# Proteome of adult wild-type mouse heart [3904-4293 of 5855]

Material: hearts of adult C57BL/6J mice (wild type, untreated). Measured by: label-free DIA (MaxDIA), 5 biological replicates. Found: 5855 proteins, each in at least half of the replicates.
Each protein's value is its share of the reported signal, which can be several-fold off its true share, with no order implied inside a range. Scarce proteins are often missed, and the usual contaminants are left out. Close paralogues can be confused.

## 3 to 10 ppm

| symbol | protein |
| --- | --- |
| 2410002F23Rik | RIKEN cDNA 2410002F23 gene |
| Abhd5 | 1-acylglycerol-3-phosphate O-acyltransferase ABHD5 |
| Abtb1 | Ankyrin repeat and BTB/POZ domain-containing protein 1 |
| Acsl3 | Fatty acid CoA ligase Acsl3 |
| Afg2a | ATPase family gene 2 protein homolog A |
| Aga | N(4)-(beta-N-acetylglucosaminyl)-L-asparaginase |
| Ahdc1 | Transcription factor Gibbin |
| Akap8l | A-kinase anchor protein 8-like |
| Akt1s1 | Proline-rich AKT1 substrate 1 |
| Aldh18a1 | Delta-1-pyrroline-5-carboxylate synthase |
| Alpk2 | Alpha-protein kinase 2 |
| Amy1/Amy2a5 | Alpha-amylase 1 |
| Ankfy1 | Rabankyrin-5 |
| Ap3s2 | AP-3 complex subunit sigma-2 |
| Aplp2 | Amyloid beta precursor like protein 2 |
| Apom | Apolipoprotein M |
| Arap3 | Arf-GAP with Rho-GAP domain, ANK repeat and PH domain-containing protein 3 |
| Arf2 | ADP-ribosylation factor 2 |
| Arfgap1 | ADP-ribosylation factor GTPase-activating protein 1 |
| Arhgap17 | Rho GTPase-activating protein 17 |
| Arhgap26 | Rho GTPase-activating protein 26 |
| Arhgef18 | Rho guanine nucleotide exchange factor 18 |
| Arl2 | ADP-ribosylation factor-like protein 2 |
| Atg5 | Autophagy protein 5 |
| B3glct | Beta-1,3-glucosyltransferase |
| Babam2 | BRISC and BRCA1-A complex member 2 |
| Bcas3 | BCAS3 microtubule associated cell migration factor |
| Bcl2l1 | Bcl-2-like protein 1 |
| Bhmt | Betaine--homocysteine S-methyltransferase 1 |
| Bles03 | UPF0696 protein C11orf68 homolog |
| C4bpa | C4b-binding protein |
| Caskin2 | Caskin-2 |
| Cbx1 | Chromobox protein homolog 1 |
| Cbx5 | Chromobox protein homolog 5 |
| Ccs | Copper chaperone for superoxide dismutase |
| Cdc37l1 | Hsp90 co-chaperone Cdc37-like 1 |
| Cdc42ep1 | Cdc42 effector protein 1 |
| Cdk5rap3 | CDK5 regulatory subunit-associated protein 3 |
| Cemip2 | Cell surface hyaluronidase |
| Cep170 | Centrosomal protein of 170 kDa |
| Ces1b | Carboxylic ester hydrolase |
| Chchd7 | Coiled-coil-helix-coiled-coil-helix domain-containing protein 7 |
| Chid1 | Chitinase domain-containing protein 1 |
| Chrm2 | Muscarinic acetylcholine receptor M2 |
| Chtop | Chromatin target of PRMT1 protein |
| Ciao3 | Cytosolic iron-sulfur assembly component 3 |
| Clns1a | Methylosome subunit pICln |
| Cnot1 | CCR4-NOT transcription complex subunit 1 |
| Coa6 | Cytochrome c oxidase assembly factor 6 homolog |
| Cops7b | COP9 signalosome complex subunit 7b |
| Cox6a1 | Cytochrome c oxidase subunit 6A1, mitochondrial |
| Cpsf6 | Cleavage and polyadenylation specificity factor subunit 6 |
| Csnk2a2 | Casein kinase II subunit alpha' |
| Ctps2 | CTP synthase 2 |
| Cul9 | Cullin-9 |
| Cux1 | Homeobox protein cut-like 1 |
| Cyct | Cytochrome c, testis-specific |
| Cyp27a1 | Sterol 26-hydroxylase, mitochondrial |
| Dcaf11 | DDB1- and CUL4-associated factor 11 |
| Ddhd2 | Triacylglycerol hydrolase DDHD2 |
| Degs1 | Sphingolipid delta(4)-desaturase DES1 |
| Dffa | DNA fragmentation factor subunit alpha |
| Dnajb1 | DnaJ homolog subfamily B member 1 |
| Dnajb8 | DnaJ homolog subfamily B member 8 |
| Dnajc25 | DnaJ homolog subfamily C member 25 |
| Dnajc7 | DnaJ homolog subfamily C member 7 |
| Dnm3 | Dynamin-3 |
| Dock5 | Dedicator of cytokinesis protein 5 |
| Dohh | Deoxyhypusine hydroxylase |
| Dph2 | 2-(3-amino-3-carboxypropyl)histidine synthase subunit 2 |
| Dr1 | Protein Dr1 |
| Ebf1/Ebf3/Ebf2 | Transcription factor COE1 |
| Efl1 | Elongation factor-like GTPase 1 |
| Eif2b5 | Translation initiation factor eIF2B subunit epsilon |
| Emc10 | ER membrane protein complex subunit 10 |
| Enah | Protein enabled homolog |
| Enpp3 | Ectonucleotide pyrophosphatase/phosphodiesterase family member 3 |
| Ephb3 | Ephrin type-B receptor 3 |
| Ergic1 | Endoplasmic reticulum-Golgi intermediate compartment protein 1 |
| Eri3 | ERI1 exoribonuclease 3 |
| Erlec1 | Endoplasmic reticulum lectin 1 |
| Exoc1 | Exocyst complex component 1 |
| Exoc6 | Exocyst complex component 6 |
| Exoc8 | Exocyst complex component 8 |
| Exosc8 | Exosome complex component RRP43 |
| F11r | Junctional adhesion molecule A |
| Fancb | Fanconi anemia group B protein homolog |
| Fbxo11 | F-box only protein 11 |
| Fbxo45 | F-box/SPRY domain-containing protein 1 |
| Fbxo7 | F-box only protein 7 |
| Filip1l | Filamin A-interacting protein 1-like |
| Focad | Focadhesin |
| Fuom | Fucose mutarotase |
| Gab2 | GRB2-associated-binding protein 2 |
| Gak | Cyclin-G-associated kinase |
| Gca | Grancalcin |
| Gfus | GDP-L-fucose synthase |
| Glt28d2 | N-acetylglucosaminyldiphosphodolichol N-acetylglucosaminyltransferase |
| Gm12250 | Interferon-gamma-inducible GTPase 10 |
| Gmds | GDP-mannose 4,6 dehydratase |
| Gnai3 | Guanine nucleotide-binding protein G(i) subunit alpha-3 |
| Gnb1 | Guanine nucleotide-binding protein G(I)/G(S)/G(T) subunit beta-1 |
| Gng2 | Guanine nucleotide-binding protein G(I)/G(S)/G(O) subunit gamma-2 |
| Gopc | Golgi-associated PDZ and coiled-coil motif-containing protein |
| Gp9 | Platelet glycoprotein IX |
| Gpat4 | Glycerol-3-phosphate acyltransferase 4 |
| Gpt2 | Alanine aminotransferase 2 |
| Gpx7 | Glutathione peroxidase 7 |
| Gramd4 | GRAM domain-containing protein 4 |
| Grk2 | Beta-adrenergic receptor kinase 1 |
| Gstm4 | Glutathione S-transferase Mu 4 |
| Gtpbp8 | GTP-binding protein 8 |
| Gucy1a1 | Guanylate cyclase soluble subunit alpha-1 |
| Hax1 | HCLS1-associated protein X-1 |
| Hbb-b2 | Hemoglobin subunit beta-2 |
| Heatr3 | HEAT repeat-containing protein 3 |
| Hgsnat | Heparan-alpha-glucosaminide N-acetyltransferase |
| Icam1 | Intercellular adhesion molecule 1 |
| Idi1 | Isopentenyl-diphosphate Delta-isomerase 1 |
| Igf2bp2 | Insulin-like growth factor 2 mRNA-binding protein 2 |
| Igha | Immunoglobulin heavy constant alpha |
| Igkv6-15 | Immunoglobulin kappa variable 6-15 |
| Igkv9-124 | Immunoglobulin kappa chain variable 9-124 |
| Il10rb/Ifnar2 | Interleukin-10 receptor subunit beta |
| Irf3 | Interferon regulatory factor 3 |
| Isy1 | Pre-mRNA-splicing factor ISY1 homolog |
| Itfg2 | KICSTOR complex protein ITFG2 |
| Itga8 | Integrin alpha-8 |
| Itga9 | Integrin alpha-9 |
| Jak1 | Tyrosine-protein kinase JAK1 |
| Jpt1 | Jupiter microtubule associated homolog 1 |
| Kif21a | Kinesin-like protein KIF21A |
| Kifc3 | Kinesin-like protein KIFC3 |
| Kpna2 | Importin subunit alpha-1 |
| Lamtor5 | Ragulator complex protein LAMTOR5 |
| Lemd2 | LEM domain-containing protein 2 |
| Lgalsl | Galectin-related protein |
| Limd1 | LIM domain-containing protein 1 |
| Lmf2 | Lipase maturation factor 2 |
| Lpcat3 | Lysophospholipid acyltransferase 5 |
| Lrrc1 | Leucine-rich repeat-containing protein 1 |
| Lsm6 | U6 snRNA-associated Sm-like protein LSm6 |
| Luc7l3 | Luc7-like protein 3 |
| Lyrm1 | LYR motif-containing protein 1 |
| Lyrm2 | LYR motif-containing protein 2 |
| Mafg | Transcription factor MafG |
| Magt1 | Dolichyl-diphosphooligosaccharide--protein glycosyltransferase subunit MAGT1 |
| Man1a1 | Mannosyl-oligosaccharide 1,2-alpha-mannosidase IA |
| Mcu | Calcium uniporter protein, mitochondrial |
| Metap1d | Methionine aminopeptidase 1D, mitochondrial |
| Mettl15 | 12S rRNA N(4)-cytidine methyltransferase METTL15 |
| Mettl26 | Methyltransferase-like 26 |
| Mospd1 | Motile sperm domain-containing protein 1 |
| Mpdz | Multiple PDZ domain protein |
| Mrps33 | Small ribosomal subunit protein mS33 |
| Mta2 | Metastasis-associated protein MTA2 |
| Mtif3 | Translation initiation factor IF-3, mitochondrial |
| Mustn1 | Musculoskeletal embryonic nuclear protein 1 |
| Myct1 | Myc target protein 1 |
| Myo5b | Unconventional myosin-Vb |
| Naa35 | N-alpha-acetyltransferase 35, NatC auxiliary subunit |
| Naaa | N-acylethanolamine-hydrolyzing acid amidase |
| Naga | Alpha-N-acetylgalactosaminidase |
| Nfix | Nuclear factor 1 X-type |
| Ngly1 | Peptide-N(4)-(N-acetyl-beta-glucosaminyl)asparagine amidase |
| Nhlrc3 | NHL repeat-containing protein 3 |
| Npc2 | NPC intracellular cholesterol transporter 2 |
| Nub1 | NEDD8 ultimate buster 1 |
| Nubp2 | Cytosolic Fe-S cluster assembly factor NUBP2 |
| Nucks1 | Nuclear ubiquitous casein and cyclin-dependent kinase substrate 1 |
| Nup54 | Nuclear pore complex protein Nup54 |
| Nxf1 | Nuclear RNA export factor 1 |
| Ocrl | Inositol polyphosphate 5-phosphatase OCRL |
| Osbpl9 | Oxysterol-binding protein-related protein 9 |
| P4ha2 | Prolyl 4-hydroxylase subunit alpha-2 |
| Paf1 | RNA polymerase II-associated factor 1 homolog |
| Pam | Peptidyl-glycine alpha-amidating monooxygenase |
| Parp3 | Protein mono-ADP-ribosyltransferase PARP3 |
| Pbrm1 | Protein polybromo-1 |
| Pcbp4 | Poly(rC)-binding protein 4 |
| Pcna | Proliferating cell nuclear antigen |
| Pcnp | PEST proteolytic signal-containing nuclear protein |
| Pdcd4 | Programmed cell death protein 4 |
| Pde6d | Retinal rod rhodopsin-sensitive cGMP 3',5'-cyclic phosphodiesterase subunit delta |
| Pdgfra | Platelet-derived growth factor receptor alpha |
| Pdss1 | All trans-polyprenyl-diphosphate synthase PDSS1 |
| Pelo | Protein pelota homolog |
| Pet100 | Protein PET100 homolog, mitochondrial |
| Pglyrp2 | N-acetylmuramoyl-L-alanine amidase |
| Pgs1 | CDP-diacylglycerol--glycerol-3-phosphate 3-phosphatidyltransferase, mitochondrial |
| Phactr2 | Phosphatase and actin regulator |
| Phactr4 | Phosphatase and actin regulator 4 |
| Pick1 | PRKCA-binding protein |
| Pigk | GPI-anchor transamidase |
| Pip4p2 | Type 2 phosphatidylinositol 4,5-bisphosphate 4-phosphatase |
| Pir | Pirin |
| Plaat3 | Phospholipase A and acyltransferase 3 |
| Plbd1 | Phospholipase B-like 1 |
| Pltp | Phospholipid transfer protein |
| Plxna1 | Plexin-A1 |
| Plxna2 | Plexin-A2 |
| Plxnd1 | Plexin-D1 |
| Pm20d1 | N-fatty-acyl-amino acid synthase/hydrolase PM20D1 |
| Pml | Protein PML |
| Pnn | Pinin |
| Poglut2 | Protein O-glucosyltransferase 2 |
| Polg | DNA polymerase subunit gamma-1 |
| Ppp1r3d | Protein phosphatase 1 regulatory subunit |
| Ppp2r2d | Serine/threonine-protein phosphatase 2A 55 kDa regulatory subunit B delta isoform |
| Prkcd | Protein kinase C delta type |
| Prpf38b | Pre-mRNA-splicing factor 38B |
| Prrc1 | Protein PRRC1 |
| Psmb10 | Proteasome subunit beta type-10 |
| Psmf1 | Proteasome inhibitor PI31 subunit |
| Ptgfrn | Prostaglandin F2 receptor negative regulator |
| Ptpn23 | Tyrosine-protein phosphatase non-receptor type 23 |
| Rab23 | Ras-related protein Rab-23 |
| Rab3c | Ras-related protein Rab-3C |
| Rab8b | Ras-related protein Rab-8B |
| Rab9a | Ras-related protein Rab-9A |
| Rae1 | mRNA export factor |
| Ranbp3 | Ran-binding protein 3 |
| Rap1gap2 | Rap1 GTPase-activating protein 2 |
| Rapgef1 | CRK SH3-binding GNRP |
| Rapgef2 | Rap guanine nucleotide exchange factor 2 |
| Rbm12 | RNA-binding protein 12 |
| Rbm15 | RNA-binding protein 15 |
| Rbm20 | RNA-binding protein 20 |
| Rbm4/Rbm4b | RNA-binding protein 4 |
| Rbmxl1 | RNA binding motif protein, X-linked-like-1 |
| Rmc1 | Regulator of MON1-CCZ1 complex |
| Rnf214 | RING finger protein 214 |
| Rprd1a | Regulation of nuclear pre-mRNA domain-containing protein 1A |
| Rps4l | 40S ribosomal protein S4 |
| Rps6ka4 | Ribosomal protein S6 kinase alpha-4 |
| S100a4 | Protein S100-A4 |
| Sart3 | Spliceosome associated factor 3, U4/U6 recycling protein |
| Sbno1 | Protein strawberry notch homolog 1 |
| Scyl1 | N-terminal kinase-like protein |
| Sec13 | Protein SEC13 homolog |
| Sec24a | Protein transport protein Sec24A |
| Sec62 | Translocation protein SEC62 |
| Septin5 | Septin-5 |
| Setd7 | Histone-lysine N-methyltransferase SETD7 |
| Sfxn1 | Sideroflexin-1 |
| Sike1 | Suppressor of IKBKE 1 |
| Sil1 | Nucleotide exchange factor SIL1 |
| Skap2 | Src kinase-associated phosphoprotein 2 |
| Slc25a10 | Mitochondrial dicarboxylate carrier |
| Slc25a34 | Solute carrier family 25 member 34 |
| Slc25a40 | Mitochondrial glutathione transporter SLC25A40 |
| Slc2a3 | Solute carrier family 2, facilitated glucose transporter member 3 |
| Slc35f6 | Solute carrier family 35 member F6 |
| Slc4a3 | Anion exchange protein 3 |
| Smap | Small acidic protein |
| Smu1 | WD40 repeat-containing protein SMU1 |
| Snrpb2 | U2 small nuclear ribonucleoprotein B'' |
| Snrpc | U1 small nuclear ribonucleoprotein C |
| Snx17 | Sorting nexin-17 |
| Snx9 | Sorting nexin-9 |
| Srrt | Serrate RNA effector molecule homolog |
| Stard7 | StAR-related lipid transfer protein 7, mitochondrial |
| Stat6 | Signal transducer and transcription activator 6 |
| Stau1 | Double-stranded RNA-binding protein Staufen homolog 1 |
| Stt3b | Dolichyl-diphosphooligosaccharide--protein glycosyltransferase subunit STT3B |
| Stxbp2 | Syntaxin-binding protein 2 |
| Sulf2 | Extracellular sulfatase Sulf-2 |
| Sult1a1 | Sulfotransferase 1A1 |
| Svip | Small VCP/p97-interacting protein |
| Syk | Tyrosine-protein kinase SYK |
| Syn2 | Synapsin-2 |
| Syngr1 | Synaptogyrin-1 |
| Tapbp | Tapasin |
| Tbl2 | Transducin beta-like protein 2 |
| TCAIM | T-cell activation inhibitor, mitochondrial |
| Tcf4 | Transcription factor 4 |
| Tgtp2/Tgtp1 | T-cell-specific guanine nucleotide triphosphate-binding protein 2 |
| Thap4 | Peroxynitrite isomerase THAP4 |
| Thoc5 | THO complex subunit 5 homolog |
| Tial1 | Nucleolysin TIAR |
| Timm10b | Mitochondrial import inner membrane translocase subunit Tim10 B |
| Tmco1 | Calcium load-activated calcium channel |
| Tmem129 | E3 ubiquitin-protein ligase TM129 |
| Tmem141 | Transmembrane protein 141 |
| Tmem161a | Transmembrane protein 161A |
| Tmem201 | Transmembrane protein 201 |
| Tmem30a | Cell cycle control protein 50A |
| Tmem33 | Transmembrane protein 33 |
| Tmem35a | Novel acetylcholine receptor chaperone |
| Tor1b | Torsin-1B |
| Trafd1 | TRAF-type zinc finger domain-containing protein 1 |
| Treml1 | Trem-like transcript 1 protein |
| Trim25 | E3 ubiquitin/ISG15 ligase TRIM25 |
| Trmt5 | tRNA (guanine(37)-N(1))-methyltransferase |
| Tsc22d4 | TSC22 domain family protein 4 |
| Tsr2 | Pre-rRNA-processing protein TSR2 homolog |
| Txnrd3 | Thioredoxin reductase 3 |
| Uap1 | UDP-N-acetylhexosamine pyrophosphorylase |
| Ubac1 | Ubiquitin-associated domain-containing protein 1 |
| Ube2f | NEDD8-conjugating enzyme UBE2F |
| Ube2r2 | Ubiquitin-conjugating enzyme E2 R2 |
| Ube3c | Ubiquitin-protein ligase E3C |
| Ubr1 | E3 ubiquitin-protein ligase UBR1 |
| Ulk3 | Serine/threonine-protein kinase ULK3 |
| Unc45a | Protein unc-45 homolog A |
| Uprt | Uracil phosphoribosyltransferase homolog |
| Ushbp1 | Harmonin-binding protein USHBP1 |
| Usp10 | Ubiquitin carboxyl-terminal hydrolase 10 |
| Usp2 | Ubiquitin carboxyl-terminal hydrolase 2 |
| Vps33a | Vacuolar protein sorting-associated protein 33A |
| Vps33b | Vacuolar protein sorting-associated protein 33B |
| Vti1a | Vesicle transport through interaction with t-SNAREs homolog 1A |
| Wars2 | Tryptophan--tRNA ligase, mitochondrial |
| Washc4 | WASH complex subunit 4 |
| Wipi1 | WD repeat domain phosphoinositide-interacting protein 1 |
| Xpnpep3 | Xaa-Pro aminopeptidase 3 |
| Ythdf2 | YTH domain-containing family protein 2 |
| Zpr1 | Zinc finger protein ZPR1 |

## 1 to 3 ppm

| gene | description |
| --- | --- |
| Ablim3 | Actin-binding LIM protein 3 |
| Alg3 | Dol-P-Man:Man(5)GlcNAc(2)-PP-Dol alpha-1,3-mannosyltransferase |
| Atp2b4 | Plasma membrane calcium-transporting ATPase 4 |
| Bccip | BRCA2 and CDKN1A-interacting protein |
| Bloc1s1 | Biogenesis of lysosome-related organelles complex 1 subunit 1 |
| Cd59a | CD59A glycoprotein |
| Cert1 | Ceramide transfer protein |
| Chac2 | Putative glutathione-specific gamma-glutamylcyclotransferase 2 |
| Chmp2b | Charged multivesicular body protein 2b |
| Coa5 | Cytochrome c oxidase assembly factor 5 |
| Colgalt1 | Procollagen galactosyltransferase 1 |
| Commd5 | COMM domain-containing protein 5 |
| D2hgdh | D-2-hydroxyglutarate dehydrogenase, mitochondrial |
| Dhx36 | ATP-dependent DNA/RNA helicase DHX36 |
| Dock4 | Dedicator of cytokinesis protein 4 |
| Elac2 | Zinc phosphodiesterase ELAC protein 2 |
| Exosc6 | Exosome complex component MTR3 |
| F13b | Coagulation factor XIII B chain |
| Fbxo30 | F-box only protein 30 |
| Fcgrt | IgG receptor FcRn large subunit p51 |
| Glb1 | Beta-galactosidase |
| Gmpr2 | GMP reductase 2 |
| Gosr2 | Golgi SNAP receptor complex member 2 |
| Ighv5-15 | Ig heavy chain V region 5-84 |
| Ipo4 | Importin-4 |
| Jagn1 | Protein jagunal homolog 1 |
| Kctd12b | Potassium channel tetramerisation domain containing 12b |
| Lage3 | EKC/KEOPS complex subunit Lage3 |
| Lpin1 | Phosphatidate phosphatase LPIN1 |
| Magi3 | Membrane-associated guanylate kinase, WW and PDZ domain-containing protein 3 |
| Man2a1 | Alpha-mannosidase 2 |
| Map3k3 | Mitogen-activated protein kinase kinase kinase 3 |
| Mark3 | MAP/microtubule affinity-regulating kinase 3 |
| Mettl9 | Protein-L-histidine N-pros-methyltransferase |
| Mical2 | [F-actin]-monooxygenase MICAL2 |
| Naglu | Alpha-N-acetylglucosaminidase |
| Nmi | N-myc-interactor |
| Nt5m | 5'(3')-deoxyribonucleotidase, mitochondrial |
| Nudt14 | Uridine diphosphate glucose pyrophosphatase NUDT14 |
| Osgep | tRNA N6-adenosine threonylcarbamoyltransferase |
| P3h3 | Prolyl 3-hydroxylase 3 |
| Pde4dip | Myomegalin |
| Pnkd | Probable thioesterase PNKD |
| Ppp2r3d | Serine/threonine-protein phosphatase 2A regulatory subunit B'' subunit delta |
| Prp4k | Serine/threonine-protein kinase PRP4 homolog |
| Pvr | Poliovirus receptor |
| Rer1 | Protein RER1 |
| Saraf | Store-operated calcium entry-associated regulatory factor |
| Sardh | Sarcosine dehydrogenase, mitochondrial |
| Sf3a2 | Splicing factor 3A subunit 2 |
| Sgsh | Heparan N-sulfatase |
| Slc25a24 | Mitochondrial adenyl nucleotide antiporter SLC25A24 |
| Smarcb1 | SWI/SNF-related matrix-associated actin-dependent regulator of chromatin subfamily B member 1 |
| Smg7 | Nonsense-mediated mRNA decay factor SMG7 |
| Smyd5 | Protein-lysine N-trimethyltransferase SMYD5 |
| Stam2 | Signal transducing adapter molecule 2 |
| Stambp | STAM-binding protein |
| Stxbp5 | Syntaxin-binding protein 5 |
| Taf6 | Transcription initiation factor TFIID subunit 6 |
| Terf2 | Telomeric repeat-binding factor 2 |
| Tgoln1/Tgoln2 | Trans-Golgi network integral membrane protein 1 |
| Tm9sf4 | Transmembrane 9 superfamily member 4 |
| Tmem63b | Mechanosensitive cation channel TMEM63B |
| Tspo | Translocator protein |
| Tubg1/Tubg2 | Tubulin gamma-1 chain |
| Txnip | Thioredoxin-interacting protein |
| U2af1/U2af1l4 | Splicing factor U2AF 35 kDa subunit |
| Ufsp2 | Ufm1-specific protease 2 |
| Upf2 | Regulator of nonsense transcripts 2 |
| Vwa7 | von Willebrand factor A domain-containing protein 7 |
| Washc2 | WASH complex subunit 2 |
| Zc3h18 | Zinc finger CCCH domain-containing protein 18 |